# DHRS7 Dehydrogenase/reductase (SDR family) member 7, Bos taurus

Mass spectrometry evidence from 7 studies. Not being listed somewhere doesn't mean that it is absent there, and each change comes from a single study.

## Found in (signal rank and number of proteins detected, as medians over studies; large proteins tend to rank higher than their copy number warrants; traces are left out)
* rumen epithelium  #890 of 3000 (1 study)
* myoblasts  #1300 of 4800 (1 study)
* kidney  #1800 of 5200 (1 study)
* anterior pituitary  #2000 of 3800 (1 study)
* testis  #3000 of 4400 (1 study)

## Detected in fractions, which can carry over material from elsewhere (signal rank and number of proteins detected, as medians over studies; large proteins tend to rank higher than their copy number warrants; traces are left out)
* liver, membranes  #9 of 1000 (1 study)

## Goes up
* pregnancy month >7 vs month 1-2 — corpus luteum of German Fleckvieh dairy cows — 2.5-fold (n=8)
* conventional differentiation medium vs undifferentiated myoblasts in myoblast medium — primary bovine myoblast lines derived from skeletal muscle and expanded in culture — 1.9-fold (n=2)